== Autophagy-related protein 9A (Atg9a) in Rattus norvegicus [Q5FWU3] ==

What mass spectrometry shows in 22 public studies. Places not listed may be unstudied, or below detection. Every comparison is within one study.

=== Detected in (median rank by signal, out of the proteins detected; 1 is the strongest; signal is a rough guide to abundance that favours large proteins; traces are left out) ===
  cerebellar white matter — #1600 of 4900 (1 study)
  spinal cord — #1900 of 6200 (3 studies, 1800 to 3800)
  cerebellum molecular layer — #1800 of 5100 (1 study)
  nucleus accumbens — #2000 of 5900 (2 studies, 1200 to 2800)
  lateral septum — #2000 of 3800 (1 study)
  hippocampus — #3100 of 8000 (3 studies, 2600 to 3400)
  frontal cortex — #3000 of 6700 (1 study)
  PC12 cells — #2300 of 3600 (1 study)
  medial amygdala — #2800 of 4500 (1 study)
  cultured neuronal cells — #3400 of 6300 (1 study)
  neurointermediate lobe of pituitary — #3800 of 7400 (2 studies, 3000 to 4500)
  heart — #4200 of 6700 (1 study)
  bone marrow mesenchymal stromal cells — #4500 of 7300 (1 study)

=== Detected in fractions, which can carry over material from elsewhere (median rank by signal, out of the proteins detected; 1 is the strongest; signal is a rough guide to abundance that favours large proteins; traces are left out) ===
  brain, synaptic vesicles — #450 of 2300 (2 studies, 310 to 600)
  liver, microsomes — #1100 of 5400 (1 study)
  L6 myoblasts, membranes — #1300 of 6200 (1 study)

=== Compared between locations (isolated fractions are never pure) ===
  synaptic vesicle fraction vs synaptosome fraction [Rattus norvegicus brain]: 18x higher (n=3)